== Plasmodium falciparum PF3D7_0216400 (Vacuolar protein sorting-associated protein 45) ==

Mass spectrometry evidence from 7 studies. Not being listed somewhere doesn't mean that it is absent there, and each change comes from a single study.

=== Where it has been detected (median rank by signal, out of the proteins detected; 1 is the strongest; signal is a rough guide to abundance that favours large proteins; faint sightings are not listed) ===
  gametocytes	#980 of 4300 (1 study)
  cultured cells	#1200 of 3800 (2 studies, 820 to 1600)
  stage V gametocytes	#1100 of 2300 (1 study)
  asexual blood stage (Plasmodium falciparum with Homo sapiens)	#2600 of 5900 (1 study)

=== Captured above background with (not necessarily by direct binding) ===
  streptavidin pull-downs from asynchronous blood-stage Plasmodium falciparum parasites with endogenously tagged AP1 mu subunit and C-terminally fused miniTurbo | rapalog vs no rapalog (C-terminal miniTurbo) | 2.4x (n=2)
  streptavidin pull-downs from asynchronous blood-stage Plasmodium falciparum parasites with endogenously tagged AP1 mu subunit and N-terminally fused miniTurbo | rapalog vs no rapalog (N-terminal miniTurbo) | 2.8x (n=2)
  streptavidin pull-downs from Plasmodium falciparum PfPhIL1-BirA-GFP blood-stage parasites vs streptavidin pull-downs from Plasmodium falciparum 3D7 blood-stage parasites | PhIL1-BirA-GFP with biotin vs wild-type 3D7 with biotin | 2.3x (n=2)
  streptavidin pull-downs from schizont-stage Plasmodium falciparum NF54 parasites cultured in human erythrocytes | PfSAMS-GFP-BirA pull-down vs wild-type NF54 control pull-down | quantified only in PfSAMS BioID (n=3)